**Chlorocebus sabaeus UBA2 (SUMO-activating enzyme subunit 2)**

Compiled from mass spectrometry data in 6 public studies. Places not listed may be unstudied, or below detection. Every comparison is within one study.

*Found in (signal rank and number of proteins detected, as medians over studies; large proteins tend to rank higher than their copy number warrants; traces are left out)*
• Vero E6 cells — rank 210 of 5100 (2 studies, 120 to 300)
• Vero E6 cells (Chlorocebus sabaeus with Severe acute respiratory syndrome coronavirus 2) — rank 320 of 4300 (5 studies, 240 to 930)
• COS-7 cells — rank 690 of 7900 (1 study)